ENSRNOG00000070921, SEC24 homolog D, COPII coat complex component in Rattus norvegicus

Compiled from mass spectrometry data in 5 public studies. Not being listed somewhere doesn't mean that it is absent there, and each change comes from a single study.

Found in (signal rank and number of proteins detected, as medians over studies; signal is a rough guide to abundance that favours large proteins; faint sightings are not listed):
  INS-1E cells: #420 of 6300 (2 studies, 350 to 490)
  cardiomyocyte-neuron co-culture: #750 of 2500 (1 study)
  biotube graft: #840 of 1600 (1 study)
  PC12 cells: #1500 of 3900 (1 study)

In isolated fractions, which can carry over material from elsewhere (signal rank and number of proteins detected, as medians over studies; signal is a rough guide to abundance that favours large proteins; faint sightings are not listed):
  INS-1E cells, cytoplasm: #250 of 6800 (1 study)
  INS-1E cells, nucleus: #2200 of 9300 (1 study)

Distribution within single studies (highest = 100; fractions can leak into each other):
  fractions of INS-1E cells: cytoplasm 100, whole 40, nucleus 8, membranes 4

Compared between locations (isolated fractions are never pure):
  Rattus norvegicus INS-1E cells | cytoplasm vs total lysate | 2-fold higher (n=3)
  Rattus norvegicus INS-1E cells | membrane fraction vs total lysate | 12-fold lower (n=3)
  Rattus norvegicus INS-1E cells | nucleus vs total lysate | 5.5-fold lower (n=3)